UQCRH Cytochrome b-c1 complex subunit 6, mitochondrial, Bos taurus

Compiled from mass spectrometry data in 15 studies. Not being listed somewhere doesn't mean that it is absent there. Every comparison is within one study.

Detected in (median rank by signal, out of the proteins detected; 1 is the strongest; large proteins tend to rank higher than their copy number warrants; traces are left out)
sperm: rank 310 of 1700 (3 studies, 160 to 730)
skeletal muscle: rank 240 of 940 (1 study)
rumen wall: rank 240 of 560 (1 study)
corpus luteum: rank 420 of 1700 (1 study)
liver: rank 360 of 720 (1 study)
cerebral cortex: rank 540 of 1200 (1 study)
testis: rank 1600 of 4400 (1 study)
granulosa cells: rank 2000 of 4100 (1 study)
rumen epithelium: rank 1800 of 3000 (1 study)
kidney: rank 2400 of 5200 (1 study)

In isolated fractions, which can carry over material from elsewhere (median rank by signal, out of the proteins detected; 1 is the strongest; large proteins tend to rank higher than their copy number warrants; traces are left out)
heart, mitochondria: rank 88 of 3500 (1 study)
retinal rod outer segment discs, membranes: rank 68 of 380 (1 study)
rod outer segments, membranes: rank 320 of 2900 (1 study)
oviduct, decellularized extracellular matrix: rank 510 of 2500 (1 study)
endometrium, decellularized extracellular matrix: rank 510 of 1900 (1 study)
ovarian cortex, decellularized extracellular matrix: rank 510 of 1900 (1 study)